**Nup205 Nuclear pore complex protein Nup205, Drosophila melanogaster**

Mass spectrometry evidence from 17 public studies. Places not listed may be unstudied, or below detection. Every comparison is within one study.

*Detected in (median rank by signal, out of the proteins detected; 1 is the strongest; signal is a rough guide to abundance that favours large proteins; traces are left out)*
  S2R+ cells  #190 of 4200 (1 study)
  preblastoderm embryo extract  #490 of 2500 (1 study)
  larva  #900 of 5000 (1 study)
  prepupa  #1200 of 6900 (1 study)
  head  #1700 of 5300 (3 studies, 1600 to 2600)
  midgut  #940 of 1400 (3 studies, 270 to 960)
  whole body  #2700 of 4900 (2 studies, 1700 to 3700)
  testis  #3700 of 5700 (1 study)

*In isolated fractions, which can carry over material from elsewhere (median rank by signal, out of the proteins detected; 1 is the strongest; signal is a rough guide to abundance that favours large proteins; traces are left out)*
  embryo, nuclear matrix  #18 of 1300 (1 study)
  Kc167 cells, nucleus  #210 of 3600 (1 study)
  embryo, nucleus  #240 of 3600 (1 study)
  S2 cells, lipid droplets  #650 of 4100 (1 study)
  L2-4 cells, soluble nuclear extract  #980 of 3800 (1 study)

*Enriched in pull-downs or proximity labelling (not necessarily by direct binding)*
  UV crosslinked vs non-crosslinked [oligo-dT polyA+ RNA pull-downs from Drosophila S2 cells]: 7.5x (n=3)